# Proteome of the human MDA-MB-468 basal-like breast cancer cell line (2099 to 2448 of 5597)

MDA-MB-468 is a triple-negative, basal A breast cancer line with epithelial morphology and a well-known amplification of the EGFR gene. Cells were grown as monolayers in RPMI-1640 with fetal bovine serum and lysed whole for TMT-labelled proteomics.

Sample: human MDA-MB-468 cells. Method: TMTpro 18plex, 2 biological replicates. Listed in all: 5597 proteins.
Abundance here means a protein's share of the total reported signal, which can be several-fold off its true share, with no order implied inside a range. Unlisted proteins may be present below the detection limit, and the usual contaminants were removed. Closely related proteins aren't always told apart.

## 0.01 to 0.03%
- ACAP2 – Arf-GAP with coiled-coil, ANK repeat and PH domain-containing protein 2
- ACBD5 – Acyl-CoA-binding domain-containing protein 5
- ADI1 – Acireductone dioxygenase
- AFG2A – ATPase family gene 2 protein homolog A
- AFTPH – Aftiphilin
- AHCYL1 – S-adenosylhomocysteine hydrolase-like protein 1
- AKAP8L – A-kinase anchor protein 8-like
- ALG1 – Chitobiosyldiphosphodolichol beta-mannosyltransferase
- ANAPC4 – Anaphase-promoting complex subunit 4
- ANO1 – Anoctamin-1
- ARFGAP1 – ADP-ribosylation factor GTPase-activating protein 1
- ARHGAP17 – Rho GTPase-activating protein 17
- ARHGEF12 – Rho guanine nucleotide exchange factor 12
- ARHGEF16 – Rho guanine nucleotide exchange factor 16
- ASCC2 – Activating signal cointegrator 1 complex subunit 2
- ASH2L – Set1/Ash2 histone methyltransferase complex subunit ASH2
- ATP6V0A1 – V-type proton ATPase 116 kDa subunit a 1
- ATP6V0D1 – V-type proton ATPase subunit d 1
- ATP6V1H – V-type proton ATPase subunit H
- ATR – Serine/threonine-protein kinase ATR
- AUP1 – Lipid droplet-regulating VLDL assembly factor AUP1
- AVL9 – Late secretory pathway protein AVL9 homolog
- BCAS2 – Pre-mRNA-splicing factor SPF27
- BOLA2 – BolA-like protein 2
- BPTF – Nucleosome-remodeling factor subunit BPTF
- BRD2 – Bromodomain-containing protein 2
- BROX – BRO1 domain-containing protein BROX
- C1orf122 – Uncharacterized protein C1orf122
- CALM3 – Calmodulin-3
- CAPZA2 – F-actin-capping protein subunit alpha-2
- CASP1 – Caspase-1
- CASZ1 – Zinc finger protein castor homolog 1
- CCDC86 – Coiled-coil domain-containing protein 86
- CDK13 – Cyclin-dependent kinase 13
- CDKN2AIP – CDKN2A-interacting protein
- CDV3 – Protein CDV3 homolog
- CEP170 – Centrosomal protein of 170 kDa
- CEPT1 – Choline/ethanolaminephosphotransferase 1
- CERT1 – Ceramide transfer protein
- CETN2 – Centrin-2
- CHCHD6 – MICOS complex subunit MIC25
- CHD3 – Chromodomain-helicase-DNA-binding protein 3
- CHEK1 – Serine/threonine-protein kinase Chk1
- CHID1 – Chitinase domain-containing protein 1
- CHMP1B – Charged multivesicular body protein 1b
- CHMP2A – Charged multivesicular body protein 2a
- CHP1 – Calcineurin B homologous protein 1
- CHTF18 – Chromosome transmission fidelity protein 18 homolog
- CIAO1 – Probable cytosolic iron-sulfur protein assembly protein CIAO1
- CLPTM1L – Lipid scramblase CLPTM1L
- COIL – Coilin
- COMMD7 – COMM domain-containing protein 7
- COPS8 – COP9 signalosome complex subunit 8
- COQ9 – Ubiquinone biosynthesis protein COQ9, mitochondrial
- CORO7 – Coronin-7
- COX6C – Cytochrome c oxidase subunit 6C
- CPOX – Oxygen-dependent coproporphyrinogen-III oxidase, mitochondrial
- CRK – Adapter molecule crk
- CSNK2B – Casein kinase II subunit beta
- CTBP2 – C-terminal-binding protein 2
- CUTA – Protein CutA
- CWC22 – Pre-mRNA-splicing factor CWC22 homolog
- DAG1 – Dystroglycan 1
- DAPK3 – Death-associated protein kinase 3
- DBT – Lipoamide acyltransferase component of branched-chain alpha-keto acid dehydrogenase complex, mitochondrial
- DCTN4 – Dynactin subunit 4
- DCTPP1 – dCTP pyrophosphatase 1
- DDX20 – Probable ATP-dependent RNA helicase DDX20
- DDX51 – ATP-dependent RNA helicase DDX51
- DDX56 – Probable ATP-dependent RNA helicase DDX56
- DHFR – Dihydrofolate reductase
- DHRS4 – Dehydrogenase/reductase SDR family member 4
- DHX33 – ATP-dependent RNA helicase DHX33
- DHX35 – Probable ATP-dependent RNA helicase DHX35
- DHX37 – Probable ATP-dependent RNA helicase DHX37
- DLG5 – Disks large homolog 5
- DNAJC1 – DnaJ homolog subfamily C member 1
- DNAJC2 – DnaJ homolog subfamily C member 2
- DNAJC3 – DnaJ homolog subfamily C member 3
- DNAJC7 – DnaJ homolog subfamily C member 7
- DNAJC8 – DnaJ homolog subfamily C member 8
- DNAJC9 – DnaJ homolog subfamily C member 9
- DNMBP – Dynamin-binding protein
- DPY19L1 – Protein C-mannosyl-transferase DPY19L1
- ECI2 – Enoyl-CoA delta isomerase 2
- EHBP1 – EH domain-binding protein 1
- EI24 – Etoposide-induced protein 2.4 homolog
- EIF1AX – Eukaryotic translation initiation factor 1A, X-chromosomal
- ELF2 – ETS-related transcription factor Elf-2
- ELOA – Elongin-A
- ELP2 – Elongator complex protein 2
- ENOSF1 – Mitochondrial enolase superfamily member 1
- EPCAM – Epithelial cell adhesion molecule
- ERAL1 – GTPase Era, mitochondrial
- ERBIN – Erbin
- ERC1 – ELKS/Rab6-interacting/CAST family member 1
- ESRP1 – Epithelial splicing regulatory protein 1
- EXOSC3 – Exosome complex component RRP40
- EXOSC5 – Exosome complex component RRP46
- EXOSC6 – Exosome complex component MTR3
- FAHD1 – Oxaloacetate tautomerase FAHD1, mitochondrial
- FAM114A1 – Protein NOXP20
- FAM114A2 – Protein FAM114A2
- FHIP2A – FHF complex subunit HOOK interacting protein 2A
- FNBP1L – Formin-binding protein 1-like
- FOXRED1 – FAD-dependent oxidoreductase domain-containing protein 1
- FTSJ1 – tRNA (cytidine(32)/guanosine(34)-2'-O)-methyltransferase
- GALK2 – N-acetylgalactosamine kinase
- GALNT3 – Polypeptide N-acetylgalactosaminyltransferase 3
- GBP1 – Guanylate-binding protein 1
- GBP2 – Guanylate-binding protein 2
- GCLM – Glutamate--cysteine ligase regulatory subunit
- GHITM – Growth hormone-inducible transmembrane protein
- GK – Glycerol kinase
- GLUL – Glutamine synthetase
- GMPPA – Mannose-1-phosphate guanylyltransferase regulatory subunit alpha
- GNA13 – Guanine nucleotide-binding protein subunit alpha-13
- GORASP2 – Golgi reassembly-stacking protein 2
- GPRC5A – Retinoic acid-induced protein 3
- GPX1 – Glutathione peroxidase 1
- GRHPR – Glyoxylate reductase/hydroxypyruvate reductase
- GRPEL1 – GrpE protein homolog 1, mitochondrial
- GSTZ1 – Maleylacetoacetate isomerase
- H2AZ2 – Histone H2A.V
- HDAC1 – Histone deacetylase 1
- HDHD5 – Haloacid dehalogenase-like hydrolase domain-containing 5
- HEXA – Beta-hexosaminidase subunit alpha
- HMGB2 – High mobility group protein B2
- HSD17B8 – (3R)-3-hydroxyacyl-CoA dehydrogenase
- HTATIP2 – Protein HTATIP2
- IDH3G – Isocitrate dehydrogenase [NAD] subunit gamma, mitochondrial
- IFIH1 – Interferon-induced helicase C domain-containing protein 1
- IFIT5 – Interferon-induced protein with tetratricopeptide repeats 5
- IGBP1 – Immunoglobulin-binding protein 1
- IMPDH1 – Inosine-5'-monophosphate dehydrogenase 1
- INCENP – Inner centromere protein
- INTS10 – Integrator complex subunit 10
- INTS3 – Integrator complex subunit 3
- INTS6 – Integrator complex subunit 6
- IPO8 – Importin-8
- ISOC1 – Isochorismatase domain-containing protein 1
- ITSN2 – Intersectin-2
- IVD – Isovaleryl-CoA dehydrogenase, mitochondrial
- KHDRBS1 – KH domain-containing, RNA-binding, signal transduction-associated protein 1
- KLC2 – Kinesin light chain 2
- KPNA3 – Importin subunit alpha-4
- KPNA4 – Importin subunit alpha-3
- LMO7 – LIM domain only protein 7
- LYAR – Cell growth-regulating nucleolar protein
- MAGT1 – Dolichyl-diphosphooligosaccharide--protein glycosyltransferase subunit MAGT1
- MAIP1 – m-AAA protease-interacting protein 1, mitochondrial
- MANF – Mesencephalic astrocyte-derived neurotrophic factor
- MAPK1 – Mitogen-activated protein kinase 1
- MBD2 – Methyl-CpG-binding domain protein 2
- MCTS1 – Malignant T-cell-amplified sequence 1
- MEPCE – 7SK snRNA methylphosphate capping enzyme
- MESD – LRP chaperone MESD
- METTL3 – N(6)-adenosine-methyltransferase catalytic subunit METTL3
- MGME1 – Mitochondrial genome maintenance exonuclease 1
- MOB1B – MOB kinase activator 1B
- MOCS3 – Adenylyltransferase and sulfurtransferase MOCS3
- MPHOSPH10 – U3 small nucleolar ribonucleoprotein protein MPP10
- MPP7 – MAGUK p55 subfamily member 7
- MRPL2 – Large ribosomal subunit protein uL2m
- MRPL28 – Large ribosomal subunit protein bL28m
- MRPL38 – Large ribosomal subunit protein mL38
- MRPL44 – Large ribosomal subunit protein mL44
- MRPL49 – Large ribosomal subunit protein mL49
- MRPS23 – Small ribosomal subunit protein mS23
- MRPS5 – Small ribosomal subunit protein uS5m
- MRPS7 – Small ribosomal subunit protein uS7m
- MRRF – Ribosome-recycling factor, mitochondrial
- MSH3 – DNA mismatch repair protein Msh3
- MSI2 – RNA-binding protein Musashi homolog 2
- MTIF2 – Translation initiation factor IF-2, mitochondrial
- MTR – Methionine synthase
- MYCBP – c-Myc-binding protein
- MYG1 – MYG1 exonuclease
- NACA – Nascent polypeptide-associated complex subunit alpha
- NACC1 – Nucleus accumbens-associated protein 1
- NAGK – N-acetyl-D-glucosamine kinase
- NCOR2 – Nuclear receptor corepressor 2
- NCSTN – Nicastrin
- NDUFA4 – Cytochrome c oxidase subunit NDUFA4
- NDUFS3 – NADH dehydrogenase [ubiquinone] iron-sulfur protein 3, mitochondrial
- NELFCD – Negative elongation factor C/D
- NFKB2 – Nuclear factor NF-kappa-B p100 subunit
- NMRAL1 – NmrA-like family domain-containing protein 1
- NRBP1 – Nuclear receptor-binding protein
- NSD2 – Histone-lysine N-methyltransferase NSD2
- NT5C3A – Cytosolic 5'-nucleotidase 3A
- NUDT1 – Oxidized purine nucleoside triphosphate hydrolase
- NUDT5 – ADP-sugar pyrophosphatase
- NUP37 – Nucleoporin Nup37
- NUSAP1 – Nucleolar and spindle-associated protein 1
- OGFOD1 – Prolyl 3-hydroxylase OGFOD1
- OPTN – Optineurin
- OSTC – Oligosaccharyltransferase complex subunit OSTC
- PAFAH1B2 – Platelet-activating factor acetylhydrolase IB subunit alpha2
- PAK4 – Serine/threonine-protein kinase PAK 4
- PALM2AKAP2 – PALM2-AKAP2 fusion protein
- PANK3 – Pantothenate kinase 3
- PARD3 – Partitioning defective 3 homolog
- PCNT – Pericentrin
- PCYT2 – Ethanolamine-phosphate cytidylyltransferase
- PDLIM7 – PDZ and LIM domain protein 7
- PFDN6 – Prefoldin subunit 6
- PGRMC2 – Membrane-associated progesterone receptor component 2
- PHF5A – PHD finger-like domain-containing protein 5A
- PHKB – Phosphorylase b kinase regulatory subunit beta
- PHLDA3 – Pleckstrin homology-like domain family A member 3
- PIGT – GPI-anchor transamidase component PIGT
- PITPNA – Phosphatidylinositol transfer protein alpha isoform
- PKP4 – Plakophilin-4
- PLOD3 – Multifunctional procollagen lysine hydroxylase and glycosyltransferase LH3
- PLPBP – Pyridoxal phosphate homeostasis protein
- PMPCB – Mitochondrial-processing peptidase subunit beta
- PMS2 – Mismatch repair endonuclease PMS2
- PMVK – Phosphomevalonate kinase
- POGLUT3 – Protein O-glucosyltransferase 3
- POGZ – Pogo transposable element with ZNF domain
- POLDIP2 – Polymerase delta-interacting protein 2
- POLR1D – Protein POLR1D, isoform 2
- POLR1E – DNA-directed RNA polymerase I subunit RPA49
- POLR2G – DNA-directed RNA polymerase II subunit RPB7
- POLR3A – DNA-directed RNA polymerase III subunit RPC1
- POM121C – Nuclear envelope pore membrane protein POM 121C
- PPAT – Amidophosphoribosyltransferase
- PPFIBP1 – Liprin-beta-1
- PPIL4 – Peptidyl-prolyl cis-trans isomerase-like 4
- PPP1R18 – Phostensin
- PPP2R5D – Serine/threonine-protein phosphatase 2A 56 kDa regulatory subunit delta isoform
- PPP2R5E – Serine/threonine-protein phosphatase 2A 56 kDa regulatory subunit epsilon isoform
- PPP6R1 – Serine/threonine-protein phosphatase 6 regulatory subunit 1
- PRMT3 – Protein arginine N-methyltransferase 3
- PRORP – Mitochondrial ribonuclease P catalytic subunit
- PRPSAP1 – Phosphoribosyl pyrophosphate synthase-associated protein 1
- PSMD8 – 26S proteasome non-ATPase regulatory subunit 8
- PSMF1 – Proteasome inhibitor PI31 subunit
- PTBP3 – Polypyrimidine tract-binding protein 3
- PTPN1 – Tyrosine-protein phosphatase non-receptor type 1
- QPRT – Nicotinate-nucleotide pyrophosphorylase [carboxylating]
- QSER1 – Glutamine and serine-rich protein 1
- RAB31 – Ras-related protein Rab-31
- RAB8A – Ras-related protein Rab-8A
- RABGGTB – Geranylgeranyl transferase type-2 subunit beta
- RAE1 – mRNA export factor RAE1
- RALA – Ras-related protein Ral-A
- RALGAPA1 – Ral GTPase-activating protein subunit alpha-1
- RANBP3 – Ran-binding protein 3
- RANBP9 – Ran-binding protein 9
- RAPGEF6 – Rap guanine nucleotide exchange factor 6
- RELCH – RAB11-binding protein RELCH
- RHOT2 – Mitochondrial Rho GTPase 2
- RIOK1 – Serine/threonine-protein kinase RIO1
- RIOX2 – Ribosomal oxygenase 2
- RNF20 – E3 ubiquitin-protein ligase BRE1A
- RPF2 – Ribosome production factor 2 homolog
- RPIA – Ribose-5-phosphate isomerase
- RPL22 – Large ribosomal subunit protein eL22
- RPL37A – Large ribosomal subunit protein eL43
- RPS15 – Small ribosomal subunit protein uS19
- RPS20 – Small ribosomal subunit protein uS10
- RPS27A – Ubiquitin-ribosomal protein eS31 fusion protein
- RTN4 – Reticulon-4
- RXRA – Retinoic acid receptor RXR-alpha
- SAP18 – Histone deacetylase complex subunit SAP18
- SARG – Specifically androgen-regulated gene protein
- SCPEP1 – Retinoid-inducible serine carboxypeptidase
- SDAD1 – Protein SDA1 homolog
- SDSL – Serine dehydratase-like
- SEC13 – Protein SEC13 homolog
- SEC24B – Protein transport protein Sec24B
- SFXN1 – Sideroflexin-1
- SH3GL1 – Endophilin-A2
- SH3PXD2B – SH3 and PX domain-containing protein 2B
- SLAIN2 – SLAIN motif-containing protein 2
- SLC25A10 – Mitochondrial dicarboxylate carrier
- SLC25A20 – Mitochondrial carnitine/acylcarnitine carrier protein
- SLC25A22 – Mitochondrial glutamate carrier 1
- SLC35B2 – Adenosine 3'-phospho 5'-phosphosulfate transporter 1
- SMARCE1 – SWI/SNF-related matrix-associated actin-dependent regulator of chromatin subfamily E member 1
- SMC6 – Structural maintenance of chromosomes protein 6
- SNRPA – U1 small nuclear ribonucleoprotein A
- SNU13 – NHP2-like protein 1
- SNX6 – Sorting nexin-6
- SPCS3 – Signal peptidase complex subunit 3
- SRPK1 – SRSF protein kinase 1
- SRSF9 – Serine/arginine-rich splicing factor 9
- STAG1 – Cohesin subunit SA-1
- STK11IP – Serine/threonine-protein kinase 11-interacting protein
- STUB1 – E3 ubiquitin-protein ligase CHIP
- SUGT1 – Protein SGT1 homolog
- SURF4 – Surfeit locus protein 4
- SVIL – Supervillin
- SWAP70 – Switch-associated protein 70
- TBC1D23 – TBC1 domain family member 23
- TBC1D5 – TBC1 domain family member 5
- TFAM – Transcription factor A, mitochondrial
- TFB1M – Dimethyladenosine transferase 1, mitochondrial
- THBS1 – Thrombospondin-1
- THG1L – Probable tRNA(His) guanylyltransferase
- THOC5 – THO complex subunit 5
- TMEM245 – Transmembrane protein 245
- TMEM43 – Transmembrane protein 43
- TOLLIP – Toll-interacting protein
- TP53BP1 – TP53-binding protein 1
- TRAF2 – TNF receptor-associated factor 2
- TRAPPC3 – Trafficking protein particle complex subunit 3
- TRAPPC5 – Trafficking protein particle complex subunit 5
- TRAPPC6A – Trafficking protein particle complex subunit 6A
- TRIM33 – E3 ubiquitin-protein ligase TRIM33
- TRIP4 – Activating signal cointegrator 1
- TRMT1 – tRNA (guanine(26)-N(2))-dimethyltransferase
- TRMT5 – tRNA (guanine(37)-N(1))-methyltransferase
- TSC2 – Tuberin
- TXLNG – Gamma-taxilin
- TXNIP – Thioredoxin-interacting protein
- TYMS – Thymidylate synthase
- UBE2K – Ubiquitin-conjugating enzyme E2 K
- UBE3B – Ubiquitin-protein ligase E3B
- UBFD1 – Ubiquitin domain-containing protein UBFD1
- UBXN1 – UBX domain-containing protein 1
- UHRF1 – E3 ubiquitin-protein ligase UHRF1
- UNC13D – Protein unc-13 homolog D
- URGCP – Up-regulator of cell proliferation
- USP19 – Ubiquitin carboxyl-terminal hydrolase 19
- USP28 – Ubiquitin carboxyl-terminal hydrolase 28
- USP36 – Ubiquitin carboxyl-terminal hydrolase 36
- UTP11 – Probable U3 small nucleolar RNA-associated protein 11
- VANGL1 – Vang-like protein 1
- VCPIP1 – Deubiquitinating protein VCPIP1
- VPS13A – Intermembrane lipid transfer protein VPS13A
- VPS16 – Vacuolar protein sorting-associated protein 16 homolog
- VPS41 – Vacuolar protein sorting-associated protein 41 homolog
- VRK1 – Serine/threonine-protein kinase VRK1
- WDR11 – WD repeat-containing protein 11
- WDR24 – GATOR2 complex protein WDR24
- WDR33 – pre-mRNA 3' end processing protein WDR33
- WDR44 – WD repeat-containing protein 44
- WDR46 – WD repeat-containing protein 46
- WDR74 – WD repeat-containing protein 74
- WIPI2 – WD repeat domain phosphoinositide-interacting protein 2
- YBX3 – Y-box-binding protein 3
- YWHAG – 14-3-3 protein gamma
- ZCCHC8 – Zinc finger CCHC domain-containing protein 8
- ZFC3H1 – Zinc finger C3H1 domain-containing protein
- ZNF106 – Zinc finger protein 106
- ZNF326 – DBIRD complex subunit ZNF326
- ZNHIT6 – Box C/D snoRNA protein 1